Amino acids and acylcarnitines in wild-type mouse soleus muscle

Soleus muscle was taken from young adult male wild-type mice that had been fasted overnight and killed at the same time of morning. The soleus is a slow-twitch, oxidative muscle rich in mitochondria. A targeted mass spectrometry panel measured amino acids, carnitine and acylcarnitines, and related small amines. These mice were the controls for a study of the Ndufs4 knockout, a model of Leigh syndrome.

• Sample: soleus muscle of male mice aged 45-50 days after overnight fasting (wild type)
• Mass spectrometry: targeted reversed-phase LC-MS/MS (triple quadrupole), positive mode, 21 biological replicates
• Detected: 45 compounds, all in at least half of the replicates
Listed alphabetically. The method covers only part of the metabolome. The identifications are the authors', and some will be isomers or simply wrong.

• 1-Methylhistidine
• 3-Methylhistidine
• Alanine
• Aminoadipic acid
• Arginine
• Asparagine
• Aspartic acid
• beta-Alanine
• Betaine
• CAR 12:0
• CAR 14:0
• CAR 16:0
• CAR 18:0
• CAR 2:0
• CAR 3:0
• CAR 4:0
• CAR 4:0(3Me)
• CAR 6:0
• CAR 8:0
• Carnitine
• cis-4-Hydroxyproline
• Citrulline
• Creatine
• Dimethylglycine
• GABA
• Glutamic acid
• Glutamine
• Glycine
• Histidine
• Leucine or Isoleucine
• Lysine
• Methionine
• N-Acetylaspartic acid
• N-Acetylglutamic acid
• Ornithine
• Phenylalanine
• Pipecolic acid
• Proline
• Pyroglutamic acid
• Serine
• Taurine
• Threonine
• Tryptophan
• Tyrosine
• Valine

The panel covers most of the protein amino acids, together with modified ones such as 1- and 3-methylhistidine and hydroxyproline. It also includes free carnitine and acylcarnitines from acetyl (2:0) to stearoyl (18:0), plus muscle osmolytes and energy-related compounds such as taurine, betaine and creatine.